Toxoplasma gondii TGGT1_264740 (Transmembrane protein)

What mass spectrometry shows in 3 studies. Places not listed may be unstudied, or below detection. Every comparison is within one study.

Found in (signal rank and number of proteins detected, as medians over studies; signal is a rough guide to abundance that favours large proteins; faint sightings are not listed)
  tachyzoites: rank 2600 of 4800 (2 studies, 2500 to 2700)

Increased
  Toxoplasma gondii tachyzoites (RH dKU80 background) complemented with TgPRO, grown in human fibroblasts and isolated; 1% oxygen vs 21% oxygen, in parasites with wild-type TgPRO: 1.7-fold (n=3)
  Toxoplasma gondii tachyzoites (RH dKU80 background) complemented with TgPRO, grown in human fibroblasts and isolated; 1% oxygen vs 21% oxygen, in parasites with RNA-binding-deficient TgPRO mutant: 1.5-fold (n=3)